# COL8A2 (Collagen alpha-2(VIII) chain) in Homo sapiens

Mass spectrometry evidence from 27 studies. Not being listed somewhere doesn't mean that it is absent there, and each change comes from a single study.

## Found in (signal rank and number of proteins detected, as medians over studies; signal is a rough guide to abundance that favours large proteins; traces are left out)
- meninges [no. 89 of 3100 (1 study)]
- vertebral bone [no. 120 of 360 (1 study)]
- thoracic aorta [no. 730 of 6800 (1 study)]
- gastric tumor stroma [no. 440 of 1500 (1 study)]
- retinal pigment epithelium [no. 1000 of 7100 (1 study)]
- intracranial artery [no. 250 of 420 (1 study)]
- occipital artery [no. 810 of 4200 (1 study)]
- temporal artery [no. 1000 of 4200 (1 study)]
- carotid atherosclerotic plaque [no. 1100 of 4400 (1 study)]
- olfactory mucosa [no. 960 of 3300 (1 study)]
- epiretinal membrane [no. 760 of 1200 (1 study)]
- fibroblastic foci [no. 1200 of 2700 (1 study)]
- gastric tumor tissue immune cells [no. 1000 of 1600 (1 study)]
- skull [no. 1800 of 4200 (2 studies, 1000 to 2500)]
- heart [no. 2500 of 4300 (2 studies, 2100 to 2900)]
- skin [no. 2400 of 3700 (1 study)]
- femoral artery [no. 2400 of 3600 (1 study)]
- astrocytes [no. 3600 of 5600 (1 study)]
- iPSC-derived retinal pigment epithelium [no. 4300 of 7600 (1 study)]
- pancreatic tumor [no. 4500 of 7600 (1 study)]
- dermal fibroblasts [no. 4100 of 5900 (1 study)]
- pancreatic neuroendocrine neoplasm [no. 4800 of 7000 (1 study)]
- colorectal tumor [no. 6400 of 10000 (1 study)]

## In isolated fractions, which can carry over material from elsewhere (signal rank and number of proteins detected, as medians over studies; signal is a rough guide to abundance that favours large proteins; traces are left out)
- palmar fascia, decellularized extracellular matrix [no. 80 of 430 (1 study)]

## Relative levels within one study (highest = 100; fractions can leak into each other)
- gastric tumor stroma 100, gastric tumor tissue immune cells 31

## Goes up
- osteogenic induction for 14 days vs growth medium (day 0), control shRNA cells — human ASC/TERT1 adipose-derived mesenchymal stem cells carrying a control shRNA vector — quantified only in shCtrl day 14 (n=3)

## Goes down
- adrenocortical tumour vs normal adrenal tissue — adrenal gland tissue from children — 3.1x (n=32)
- large cell neuroendocrine carcinoma vs adenocarcinoma — early-stage non-small cell lung cancer tumours — 2.1x (n=10)
- 12 h after enzymatic dissociation vs undissociated monolayer — human induced pluripotent stem cell-derived retinal pigment epithelium monolayers — 2.2x (n=3)
- 48 h after enzymatic dissociation vs undissociated monolayer — human induced pluripotent stem cell-derived retinal pigment epithelium monolayers — 2.6x (n=3)

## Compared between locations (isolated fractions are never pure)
- tumor cell regions vs cancer-associated fibroblast regions — Homo sapiens — quantified only in CAFs (n=3)
- blood vessels vs alveoli — laser-microdissected formalin-fixed paraffin-embedded lung sections from people with idiopathic pulmonary fibrosis — 15x higher (n=3)
- skull vs vertebra — Homo sapiens — 3.6x higher (n=15)